## Whole-cell proteome of human WM239a melanoma cells expressing BRAF(V600E) (rows 1–338 of 7099)

WM239a human melanoma cells were engineered to stably express BRAF(V600E), an oncogenic mutant of the BRAF kinase that drives strong signaling through MEK and ERK. The cells were exposed for 2 hours to a dose series of the MEK1/2 inhibitor trametinib, or to DMSO. The list combines all these conditions to give the overall protein content of the line.

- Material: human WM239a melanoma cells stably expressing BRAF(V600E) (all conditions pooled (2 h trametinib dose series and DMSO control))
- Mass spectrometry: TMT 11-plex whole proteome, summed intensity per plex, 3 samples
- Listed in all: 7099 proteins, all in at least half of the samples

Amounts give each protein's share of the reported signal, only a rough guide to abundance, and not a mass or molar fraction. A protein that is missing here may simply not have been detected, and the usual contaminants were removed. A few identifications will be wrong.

1. VIM, Vimentin [P08670] — 1.6%
2. GAPDH, Glyceraldehyde-3-phosphate dehydrogenase [P04406] — 1.3%
3. HSPA8, Heat shock cognate 71 kDa protein [P11142] — 1.1%
4. PKM, Pyruvate kinase PKM [P14618] — 1.1%
5. ACTB, Actin, cytoplasmic 1 [P60709] — 0.94%
6. ENO1, Alpha-enolase [P06733] — 0.84%
7. HSP90AB1, Heat shock protein HSP 90-beta [P08238] — 0.78%
8. EEF1A1/EEF1A1P5, Elongation factor 1-alpha 1 [P68104] — 0.78%
9. HSPD1, 60 kDa heat shock protein, mitochondrial [P10809] — 0.72%
10. PLEC, Plectin [Q15149] — 0.67%
11. EEF2, Elongation factor 2 [P13639] — 0.66%
12. TUBB4B, Tubulin beta-4B chain [P68371] — 0.65%
13. PPIA, Peptidyl-prolyl cis-trans isomerase A [P62937] — 0.64%
14. ALDOA, Fructose-bisphosphate aldolase A [P04075] — 0.61%
15. HSPA5, Endoplasmic reticulum chaperone BiP [P11021] — 0.6%
16. H4C1, Histone H4 [P62805] — 0.59%
17. PGK1, Phosphoglycerate kinase 1 [P00558] — 0.59%
18. ANXA5, Annexin A5 [P08758] — 0.57%
19. TUBA1B, Tubulin alpha-1B chain [P68363] — 0.55%
20. HSP90B1, Endoplasmin [P14625] — 0.52%
21. FASN, Fatty acid synthase [P49327] — 0.52%
22. LDHA, L-lactate dehydrogenase A chain [P00338] — 0.49%
23. P4HB, Protein disulfide-isomerase [P07237] — 0.46%
24. PFN1, Profilin-1 [P07737] — 0.45%
25. CLTC, Clathrin heavy chain 1 [Q00610] — 0.41%
26. ALDH1A3, Retinaldehyde dehydrogenase 3 [P47895] — 0.41%
27. PDIA4, Protein disulfide-isomerase A4 [P13667] — 0.4%
28. MYH9, Myosin-9 [P35579] — 0.4%
29. GSN, Gelsolin [P06396] — 0.39%
30. DYNC1H1, Cytoplasmic dynein 1 heavy chain 1 [Q14204] — 0.38%
31. CANX, Calnexin [P27824] — 0.37%
32. PDIA3, Protein disulfide-isomerase A3 [P30101] — 0.36%
33. LMNA, Prelamin-A/C [P02545] — 0.36%
34. MSN, Moesin [P26038] — 0.35%
35. ANXA2/ANXA2P2, Annexin A2 [P07355] — 0.35%
36. NQO1, NAD(P)H dehydrogenase [quinone] 1 [P15559] — 0.35%
37. ACTN4, Alpha-actinin-4 [O43707] — 0.34%
38. TKT, Transketolase [P29401] — 0.33%
39. H2BC5, Histone H2B type 1-D [P58876] — 0.33%
40. FLNA, Filamin-A [P21333] — 0.33%
41. NCL, Nucleolin [P19338] — 0.32%
42. EIF4A1, Eukaryotic initiation factor 4A-I [P60842] — 0.32%
43. SLC25A5, ADP/ATP translocase 2 [P05141] — 0.32%
44. MDH2, Malate dehydrogenase, mitochondrial [P40926] — 0.31%
45. HSP90AA1, Heat shock protein HSP 90-alpha [P07900] — 0.31%
46. SPTBN1, Spectrin beta chain, non-erythrocytic 1 [Q01082] — 0.31%
47. LDHB, L-lactate dehydrogenase B chain [P07195] — 0.31%
48. HSPA9, Stress-70 protein, mitochondrial [P38646] — 0.3%
49. SPTAN1, Spectrin alpha chain, non-erythrocytic 1 [Q13813] — 0.3%
50. EEF1G, Elongation factor 1-gamma [P26641] — 0.3%
51. TPI1, Triosephosphate isomerase [P60174] — 0.29%
52. RPL4, Large ribosomal subunit protein uL4 [P36578] — 0.29%
53. CALR, Calreticulin [P27797] — 0.29%
54. CFL1, Cofilin-1 [P23528] — 0.29%
55. PRKDC, DNA-dependent protein kinase catalytic subunit [P78527] — 0.29%
56. AHNAK, Neuroblast differentiation-associated protein AHNAK [Q09666] — 0.28%
57. HNRNPA2B1, Heterogeneous nuclear ribonucleoproteins A2/B1 [P22626] — 0.28%
58. PRDX1, Peroxiredoxin-1 [Q06830] — 0.28%
59. SERPINH1, Serpin H1 [P50454] — 0.26%
60. SND1, Staphylococcal nuclease domain-containing protein 1 [Q7KZF4] — 0.26%
61. CALU, Calumenin [O43852] — 0.26%
62. ATP5F1A, ATP synthase F(1) complex subunit alpha, mitochondrial [P25705] — 0.25%
63. VCP, Transitional endoplasmic reticulum ATPase [P55072] — 0.25%
64. HNRNPU, Heterogeneous nuclear ribonucleoprotein U [Q00839] — 0.25%
65. H2AX, Histone H2AX [P16104] — 0.25%
66. CCT8, T-complex protein 1 subunit theta [P50990] — 0.25%
67. CLIC1, Chloride intracellular channel protein 1 [O00299] — 0.25%
68. PPIB, Peptidyl-prolyl cis-trans isomerase B [P23284] — 0.24%
69. HNRNPM, Heterogeneous nuclear ribonucleoprotein M [P52272] — 0.24%
70. ANXA1, Annexin A1 [P04083] — 0.24%
71. TLN1, Talin-1 [Q9Y490] — 0.23%
72. DDX5, Probable ATP-dependent RNA helicase DDX5 [P17844] — 0.23%
73. LGALS1, Galectin-1 [P09382] — 0.23%
74. ACTN1, Alpha-actinin-1 [P12814] — 0.23%
75. GPI, Glucose-6-phosphate isomerase [P06744] — 0.22%
76. YWHAZ, 14-3-3 protein zeta/delta [P63104] — 0.22%
77. STIP1, Stress-induced-phosphoprotein 1 [P31948] — 0.22%
78. CCT2, T-complex protein 1 subunit beta [P78371] — 0.22%
79. HYOU1, Hypoxia up-regulated protein 1 [Q9Y4L1] — 0.21%
80. CCT5, T-complex protein 1 subunit epsilon [P48643] — 0.21%
81. RPS3, Small ribosomal subunit protein uS3 [P23396] — 0.21%
82. DHX9, ATP-dependent RNA helicase A [Q08211] — 0.21%
83. ATP5F1B, ATP synthase F(1) complex subunit beta, mitochondrial [P06576] — 0.21%
84. LRPPRC, Leucine-rich PPR motif-containing protein, mitochondrial [P42704] — 0.21%
85. ATP1A1, Sodium/potassium-transporting ATPase subunit alpha-1 [P05023] — 0.2%
86. NME2, Nucleoside diphosphate kinase B [P22392] — 0.2%
87. RPLP0/RPLP0P6, Large ribosomal subunit protein uL10 [P05388] — 0.2%
88. HSPA4, Heat shock 70 kDa protein 4 [P34932] — 0.19%
89. PARK7, Parkinson disease protein 7 [Q99497] — 0.19%
90. TUBB, Tubulin beta chain [P07437] — 0.19%
91. UBA1, Ubiquitin-like modifier-activating enzyme 1 [P22314] — 0.18%
92. RPL3, Large ribosomal subunit protein uL3 [P39023] — 0.18%
93. RPL7A, Large ribosomal subunit protein eL8 [P62424] — 0.18%
94. RPS4X, Small ribosomal subunit protein eS4, X isoform [P62701] — 0.18%
95. YWHAE, 14-3-3 protein epsilon [P62258] — 0.18%
96. H1-5, Histone H1.5 [P16401] — 0.18%
97. CAP1, Adenylyl cyclase-associated protein 1 [Q01518] — 0.18%
98. RPL6, Large ribosomal subunit protein eL6 [Q02878] — 0.18%
99. CCT4, T-complex protein 1 subunit delta [P50991] — 0.18%
100. MTHFD1, C-1-tetrahydrofolate synthase, cytoplasmic [P11586] — 0.18%
101. KPNB1, Importin subunit beta-1 [Q14974] — 0.18%
102. ACLY, ATP-citrate synthase [P53396] — 0.18%
103. RPSA, Small ribosomal subunit protein uS2 [P08865] — 0.17%
104. RPS3A, Small ribosomal subunit protein eS1 [P61247] — 0.17%
105. G6PD, Glucose-6-phosphate 1-dehydrogenase [P11413] — 0.17%
106. PDIA6, Protein disulfide-isomerase A6 [Q15084] — 0.17%
107. ATIC, Bifunctional purine biosynthesis protein ATIC [P31939] — 0.17%
108. RPS9, Small ribosomal subunit protein uS4 [P46781] — 0.17%
109. RPL7, Large ribosomal subunit protein uL30 [P18124] — 0.17%
110. IQGAP1, Ras GTPase-activating-like protein IQGAP1 [P46940] — 0.17%
111. H2AC25/H2AC7/H2AC4, Histone H2A type 3 [Q7L7L0] — 0.17%
112. RPS19, Small ribosomal subunit protein eS19 [P39019] — 0.17%
113. TPM4, Tropomyosin alpha-4 chain [P67936] — 0.17%
114. H1-3, Histone H1.3 [P16402] — 0.16%
115. GANAB, Neutral alpha-glucosidase AB [Q14697] — 0.16%
116. CCT7, T-complex protein 1 subunit eta [Q99832] — 0.16%
117. XRCC5, X-ray repair cross-complementing protein 5 [P13010] — 0.16%
118. RRBP1, Ribosome-binding protein 1 [Q9P2E9] — 0.16%
119. CCT3, T-complex protein 1 subunit gamma [P49368] — 0.15%
120. TCP1, T-complex protein 1 subunit alpha [P17987] — 0.15%
121. RPS13, Small ribosomal subunit protein uS15 [P62277] — 0.15%
122. RACK1, Small ribosomal subunit protein RACK1 [P63244] — 0.15%
123. MDH1, Malate dehydrogenase, cytoplasmic [P40925] — 0.15%
124. CCT6A, T-complex protein 1 subunit zeta [P40227] — 0.15%
125. HNRNPH1, Heterogeneous nuclear ribonucleoprotein H [P31943] — 0.15%
126. RAN, GTP-binding nuclear protein Ran [P62826] — 0.15%
127. RPLP2, Large ribosomal subunit protein P2 [P05387] — 0.15%
128. TALDO1, Transaldolase [P37837] — 0.15%
129. GSTP1, Glutathione S-transferase P [P09211] — 0.15%
130. RPN1, Dolichyl-diphosphooligosaccharide--protein glycosyltransferase subunit 1 [P04843] — 0.15%
131. TAGLN2, Transgelin-2 [P37802] — 0.14%
132. LMNB1, Lamin-B1 [P20700] — 0.14%
133. EEF1D, Elongation factor 1-delta [P29692] — 0.14%
134. SFPQ, Splicing factor, proline- and glutamine-rich [P23246] — 0.14%
135. SYNCRIP, Heterogeneous nuclear ribonucleoprotein Q [O60506] — 0.14%
136. HNRNPC, Heterogeneous nuclear ribonucleoproteins C1/C2 [P07910] — 0.14%
137. AHCY, Adenosylhomocysteinase [P23526] — 0.14%
138. VDAC1, Non-selective voltage-gated ion channel VDAC1 [P21796] — 0.14%
139. PRDX6, Peroxiredoxin-6 [P30041] — 0.14%
140. HADHA, Trifunctional enzyme subunit alpha, mitochondrial [P40939] — 0.13%
141. CALM3/CALM2/CALM1, Calmodulin-3 [P0DP25] — 0.13%
142. EIF5A, Eukaryotic translation initiation factor 5A-1 [P63241] — 0.13%
143. FSCN1, Fascin [Q16658] — 0.13%
144. PCNA, Proliferating cell nuclear antigen [P12004] — 0.13%
145. NPM1, Nucleophosmin [P06748] — 0.13%
146. COTL1, Coactosin-like protein [Q14019] — 0.13%
147. RPS16, Small ribosomal subunit protein uS9 [P62249] — 0.13%
148. MYH10, Myosin-10 [P35580] — 0.13%
149. RPL23, Large ribosomal subunit protein uL14 [P62829] — 0.12%
150. EPRS1, Bifunctional glutamate/proline--tRNA ligase [P07814] — 0.12%
151. WDR1, WD repeat-containing protein 1 [O75083] — 0.12%
152. RPS2, Small ribosomal subunit protein uS5 [P15880] — 0.12%
153. RPL8, Large ribosomal subunit protein uL2 [P62917] — 0.12%
154. PARP1, Poly [ADP-ribose] polymerase 1 [P09874] — 0.12%
155. RPL23A, Large ribosomal subunit protein uL23 [P62750] — 0.12%
156. H3-3A, Histone H3.3 [P84243] — 0.12%
157. YWHAG, 14-3-3 protein gamma [P61981] — 0.12%
158. RPL5, Large ribosomal subunit protein uL18 [P46777] — 0.12%
159. HNRNPK, Heterogeneous nuclear ribonucleoprotein K [P61978] — 0.12%
160. FH, Fumarate hydratase, mitochondrial [P07954] — 0.12%
161. TUFM, Elongation factor Tu, mitochondrial [P49411] — 0.12%
162. RPS6, Small ribosomal subunit protein eS6 [P62753] — 0.12%
163. HNRNPR, Heterogeneous nuclear ribonucleoprotein R [O43390] — 0.12%
164. CTSD, Cathepsin D [P07339] — 0.12%
165. RPL10A, Large ribosomal subunit protein uL1 [P62906] — 0.12%
166. PCBP1, Poly(rC)-binding protein 1 [Q15365] — 0.12%
167. NONO, Non-POU domain-containing octamer-binding protein [Q15233] — 0.12%
168. RPS18, Small ribosomal subunit protein uS13 [P62269] — 0.11%
169. PABPC1/PABPC3, Polyadenylate-binding protein 1 [P11940] — 0.11%
170. DARS1, Aspartate--tRNA ligase, cytoplasmic [P14868] — 0.11%
171. PYGB, Glycogen phosphorylase, brain form [P11216] — 0.11%
172. COPA, Coatomer subunit alpha [P53621] — 0.11%
173. TXNRD1, Thioredoxin reductase 1, cytoplasmic [Q16881] — 0.11%
174. GARS1, Glycine--tRNA ligase [P41250] — 0.11%
175. HNRNPA1/HNRNPA1L2, Heterogeneous nuclear ribonucleoprotein A1 [P09651] — 0.11%
176. ILF3, Interleukin enhancer-binding factor 3 [Q12906] — 0.11%
177. CD63, CD63 antigen [P08962] — 0.11%
178. CSDE1, Cold shock domain-containing protein E1 [O75534] — 0.11%
179. TRIM28, Transcription intermediary factor 1-beta [Q13263] — 0.11%
180. UGP2, UTP--glucose-1-phosphate uridylyltransferase [Q16851] — 0.11%
181. MIF, Macrophage migration inhibitory factor [P14174] — 0.1%
182. HSPB1, Heat shock protein beta-1 [P04792] — 0.1%
183. ANXA6, Annexin A6 [P08133] — 0.1%
184. RPL17, Large ribosomal subunit protein uL22 [P18621] — 0.1%
185. ACTC1/ACTG2/ACTA1/…, Actin, alpha cardiac muscle 1 [P68032] — 0.1%
186. GLS, Glutaminase kidney isoform, mitochondrial [O94925] — 0.1%
187. RPS11, Small ribosomal subunit protein uS17 [P62280] — 0.1%
188. ANP32A, Acidic leucine-rich nuclear phosphoprotein 32 family member A [P39687] — 0.1%
189. TXNDC5, Thioredoxin domain-containing protein 5 [Q8NBS9] — 0.1%
190. SLC25A3, Solute carrier family 25 member 3 [Q00325] — 0.1%
191. PA2G4, Proliferation-associated protein 2G4 [Q9UQ80] — 0.1%
192. SERPINE2, Glia-derived nexin [P07093] — 0.098%
193. CKAP4, Cytoskeleton-associated protein 4 [Q07065] — 0.098%
194. HNRNPA3, Heterogeneous nuclear ribonucleoprotein A3 [P51991] — 0.098%
195. IMPDH2, Inosine-5'-monophosphate dehydrogenase 2 [P12268] — 0.098%
196. HSPE1, 10 kDa heat shock protein, mitochondrial [P61604] — 0.097%
197. VARS1, Valine--tRNA ligase [P26640] — 0.097%
198. SARS1, Serine--tRNA ligase, cytoplasmic [P49591] — 0.097%
199. PHB2, Prohibitin-2 [Q99623] — 0.096%
200. TXN, Thioredoxin [P10599] — 0.096%
201. RAB7A, Ras-related protein Rab-7a [P51149] — 0.096%
202. RDX, Radixin [P35241] — 0.095%
203. HSPH1, Heat shock protein 105 kDa [Q92598] — 0.095%
204. EIF4G1, Eukaryotic translation initiation factor 4 gamma 1 [Q04637] — 0.095%
205. RPL11, Large ribosomal subunit protein uL5 [P62913] — 0.095%
206. SLC3A2, Amino acid transporter heavy chain SLC3A2 [P08195] — 0.094%
207. XRCC6, X-ray repair cross-complementing protein 6 [P12956] — 0.094%
208. ARF1/ARF3, ADP-ribosylation factor 1 [P84077] — 0.094%
209. HNRNPD, Heterogeneous nuclear ribonucleoprotein D0 [Q14103] — 0.093%
210. HNRNPL, Heterogeneous nuclear ribonucleoprotein L [P14866] — 0.093%
211. ATP2A2, Sarcoplasmic/endoplasmic reticulum calcium ATPase 2 [P16615] — 0.093%
212. RPL18, Large ribosomal subunit protein eL18 [Q07020] — 0.093%
213. NME1, Nucleoside diphosphate kinase A [P15531] — 0.092%
214. WARS1, Tryptophan--tRNA ligase, cytoplasmic [P23381] — 0.092%
215. RARS1, Arginine--tRNA ligase, cytoplasmic [P54136] — 0.092%
216. TRIP11, Thyroid receptor-interacting protein 11 [Q15643] — 0.092%
217. TFRC, Transferrin receptor protein 1 [P02786] — 0.091%
218. HMGB1/HMGB1P1, High mobility group protein B1 [P09429] — 0.091%
219. HSPA1B/HSPA1A, Heat shock 70 kDa protein 1B [P0DMV9] — 0.09%
220. HEXB, Beta-hexosaminidase subunit beta [P07686] — 0.09%
221. PHGDH, D-3-phosphoglycerate dehydrogenase [O43175] — 0.089%
222. MCAM, Cell surface glycoprotein MUC18 [P43121] — 0.089%
223. TPT1, Translationally-controlled tumor protein [P13693] — 0.089%
224. RPS7, Small ribosomal subunit protein eS7 [P62081] — 0.088%
225. MAGED2, Melanoma-associated antigen D2 [Q9UNF1] — 0.088%
226. EIF3A, Eukaryotic translation initiation factor 3 subunit A [Q14152] — 0.088%
227. VAT1, Synaptic vesicle membrane protein VAT-1 homolog [Q99536] — 0.088%
228. GDI2, Rab GDP dissociation inhibitor beta [P50395] — 0.087%
229. HADHB, Trifunctional enzyme subunit beta, mitochondrial [P55084] — 0.086%
230. RPS24, Small ribosomal subunit protein eS24 [P62847] — 0.086%
231. GSTO1, Glutathione S-transferase omega-1 [P78417] — 0.086%
232. DDX39B, Spliceosome RNA helicase DDX39B [Q13838] — 0.085%
233. RPL9, Large ribosomal subunit protein uL6 [P32969] — 0.085%
234. SAP18, Histone deacetylase complex subunit SAP18 [O00422] — 0.085%
235. GPD2, Glycerol-3-phosphate dehydrogenase, mitochondrial [P43304] — 0.085%
236. ACSL3, Fatty acid CoA ligase Acsl3 [O95573] — 0.085%
237. RPL34, Large ribosomal subunit protein eL34 [P49207] — 0.085%
238. OLA1, Obg-like ATPase 1 [Q9NTK5] — 0.084%
239. RPS15A, Small ribosomal subunit protein uS8 [P62244] — 0.084%
240. FN1, Fibronectin [P02751] — 0.083%
241. IDH1, Isocitrate dehydrogenase [NADP] cytoplasmic [O75874] — 0.083%
242. RPL28, Large ribosomal subunit protein eL28 [P46779] — 0.083%
243. UGGT1, UDP-glucose:glycoprotein glucosyltransferase 1 [Q9NYU2] — 0.083%
244. PRKCSH, Glucosidase 2 subunit beta [P14314] — 0.083%
245. IFI16, Gamma-interferon-inducible protein 16 [Q16666] — 0.083%
246. RAB1A, Ras-related protein Rab-1A [P62820] — 0.082%
247. AARS1, Alanine--tRNA ligase, cytoplasmic [P49588] — 0.082%
248. DDX3X/DDX3Y, ATP-dependent RNA helicase DDX3X [O00571] — 0.082%
249. IMMT, MICOS complex subunit MIC60 [Q16891] — 0.081%
250. PSMD2, 26S proteasome non-ATPase regulatory subunit 2 [Q13200] — 0.081%
251. RPS8, Small ribosomal subunit protein eS8 [P62241] — 0.081%
252. ST13/ST13P5, Hsc70-interacting protein [P50502] — 0.08%
253. PPP2R1A, Serine/threonine-protein phosphatase 2A 65 kDa regulatory subunit A alpha isoform [P30153] — 0.08%
254. LRRC59, Leucine-rich repeat-containing protein 59 [Q96AG4] — 0.079%
255. EIF2S1, Eukaryotic translation initiation factor 2 subunit 1 [P05198] — 0.079%
256. SNRNP200, U5 small nuclear ribonucleoprotein 200 kDa helicase [O75643] — 0.077%
257. NARS1, Asparagine--tRNA ligase, cytoplasmic [O43776] — 0.077%
258. RPL12, Large ribosomal subunit protein uL11 [P30050] — 0.077%
259. DDOST, Dolichyl-diphosphooligosaccharide--protein glycosyltransferase 48 kDa subunit [P39656] — 0.076%
260. SSB, Lupus La protein [P05455] — 0.076%
261. DHX15, ATP-dependent RNA helicase DHX15 [O43143] — 0.076%
262. HK1, Hexokinase-1 [P19367] — 0.075%
263. RPN2, Dolichyl-diphosphooligosaccharide--protein glycosyltransferase subunit 2 [P04844] — 0.075%
264. CNP, 2',3'-cyclic-nucleotide 3'-phosphodiesterase [P09543] — 0.073%
265. PSMC2, 26S proteasome regulatory subunit 7 [P35998] — 0.073%
266. SOD1, Superoxide dismutase [Cu-Zn] [P00441] — 0.073%
267. PTBP1, Polypyrimidine tract-binding protein 1 [P26599] — 0.073%
268. DDX1, ATP-dependent RNA helicase DDX1 [Q92499] — 0.073%
269. RPS12, Small ribosomal subunit protein eS12 [P25398] — 0.072%
270. HSPA6/HSPA7, Heat shock 70 kDa protein 6 [P17066] — 0.072%
271. ARPC2, Actin-related protein 2/3 complex subunit 2 [O15144] — 0.072%
272. EIF3B, Eukaryotic translation initiation factor 3 subunit B [P55884] — 0.072%
273. SET/SETSIP, Protein SET [Q01105] — 0.072%
274. BCAP31, B-cell receptor-associated protein 31 [P51572] — 0.072%
275. RPL10, Large ribosomal subunit protein uL16 [P27635] — 0.071%
276. PCBP2, Poly(rC)-binding protein 2 [Q15366] — 0.071%
277. TARS1, Threonine--tRNA ligase 1, cytoplasmic [P26639] — 0.071%
278. RPL32, Large ribosomal subunit protein eL32 [P62910] — 0.071%
279. MATR3, Matrin-3 [P43243] — 0.071%
280. COPB1, Coatomer subunit beta [P53618] — 0.07%
281. GCN1, Stalled ribosome sensor GCN1 [Q92616] — 0.07%
282. TPR, Nucleoprotein TPR [P12270] — 0.07%
283. PHB1, Prohibitin 1 [P35232] — 0.07%
284. EEF1B2, Elongation factor 1-beta [P24534] — 0.07%
285. NAMPT, Nicotinamide phosphoribosyltransferase [P43490] — 0.07%
286. CAD, Multifunctional protein CAD [P27708] — 0.069%
287. RPS25, Small ribosomal subunit protein eS25 [P62851] — 0.069%
288. ETFA, Electron transfer flavoprotein subunit alpha, mitochondrial [P13804] — 0.069%
289. NACA, Nascent polypeptide-associated complex subunit alpha, muscle-specific form [E9PAV3] — 0.069%
290. DLD, Dihydrolipoyl dehydrogenase, mitochondrial [P09622] — 0.069%
291. EIF2S3/EIF2S3B, Eukaryotic translation initiation factor 2 subunit 3 [P41091] — 0.069%
292. ILF2, Interleukin enhancer-binding factor 2 [Q12905] — 0.068%
293. SRSF1, Serine/arginine-rich splicing factor 1 [Q07955] — 0.068%
294. SERBP1, SERPINE1 mRNA-binding protein 1 [Q8NC51] — 0.068%
295. CS, Citrate synthase, mitochondrial [O75390] — 0.067%
296. RPL24, Large ribosomal subunit protein eL24 [P83731] — 0.067%
297. S100A10, Protein S100-A10 [P60903] — 0.067%
298. ATP6V1A, V-type proton ATPase catalytic subunit A [P38606] — 0.067%
299. HNRNPA0, Heterogeneous nuclear ribonucleoprotein A0 [Q13151] — 0.067%
300. RPS14, Small ribosomal subunit protein uS11 [P62263] — 0.067%
301. CSE1L, Exportin-2 [P55060] — 0.066%
302. KIF5B, Kinesin-1 heavy chain [P33176] — 0.066%
303. CTNNA1, Catenin alpha-1 [P35221] — 0.066%
304. KHSRP, Far upstream element-binding protein 2 [Q92945] — 0.066%
305. RPL30, Large ribosomal subunit protein eL30 [P62888] — 0.064%
306. MYL6, Myosin light polypeptide 6 [P60660] — 0.064%
307. PAICS, Bifunctional phosphoribosylaminoimidazole carboxylase/phosphoribosylaminoimidazole succinocarboxamide synthetase [P22234] — 0.064%
308. PGD, 6-phosphogluconate dehydrogenase, decarboxylating [P52209] — 0.064%
309. PGAM1, Phosphoglycerate mutase 1 [P18669] — 0.064%
310. DDX17, Probable ATP-dependent RNA helicase DDX17 [Q92841] — 0.063%
311. LMAN1, Protein ERGIC-53 [P49257] — 0.063%
312. PSMA1, Proteasome subunit alpha type-1 [P25786] — 0.063%
313. RTN4, Reticulon-4 [Q9NQC3] — 0.063%
314. YARS1, Tyrosine--tRNA ligase, cytoplasmic [P54577] — 0.062%
315. PSMD3, 26S proteasome non-ATPase regulatory subunit 3 [O43242] — 0.062%
316. STAT1, Signal transducer and activator of transcription 1-alpha/beta [P42224] — 0.062%
317. GFPT1, Glutamine--fructose-6-phosphate aminotransferase [isomerizing] 1 [Q06210] — 0.062%
318. PSMD1, 26S proteasome non-ATPase regulatory subunit 1 [Q99460] — 0.061%
319. GOT2, Aspartate aminotransferase, mitochondrial [P00505] — 0.061%
320. CSTB, Cystatin-B [P04080] — 0.061%
321. BRAF, Serine/threonine-protein kinase B-raf [P15056] — 0.061%
322. KTN1, Kinectin [Q86UP2] — 0.061%
323. PLS3, Plastin-3 [P13797] — 0.061%
324. RCC2, Protein RCC2 [Q9P258] — 0.061%
325. GSR, Glutathione reductase, mitochondrial [P00390] — 0.06%
326. PSMC4, 26S proteasome regulatory subunit 6B [P43686] — 0.06%
327. CAND1, Cullin-associated NEDD8-dissociated protein 1 [Q86VP6] — 0.06%
328. RANBP2, E3 SUMO-protein ligase RanBP2 [P49792] — 0.06%
329. STRAP, Serine-threonine kinase receptor-associated protein [Q9Y3F4] — 0.06%
330. ACO2, Aconitate hydratase, mitochondrial [Q99798] — 0.06%
331. TOP1, DNA topoisomerase 1 [P11387] — 0.059%
332. ACTR3, Actin-related protein 3 [P61158] — 0.059%
333. FKBP4, Peptidyl-prolyl cis-trans isomerase FKBP4 [Q02790] — 0.059%
334. PSMC5, 26S proteasome regulatory subunit 8 [P62195] — 0.059%
335. PRPF8, Pre-mRNA-processing-splicing factor 8 [Q6P2Q9] — 0.059%
336. PSMC1, 26S proteasome regulatory subunit 4 [P62191] — 0.059%
337. DBI, Acyl-CoA-binding protein [P07108] — 0.059%
338. PRDX5, Peroxiredoxin-5, mitochondrial [P30044] — 0.059%

The most abundant proteins are vimentin, glycolytic enzymes (GAPDH, PKM, ENO1, ALDOA, PGK1, LDHA), heat shock chaperones, and actin and tubulin. The aldehyde dehydrogenase ALDH1A3 and the quinone reductase NQO1 also rank among the more abundant proteins. Values are pooled across trametinib doses, so they describe the average state of the cells rather than one treatment.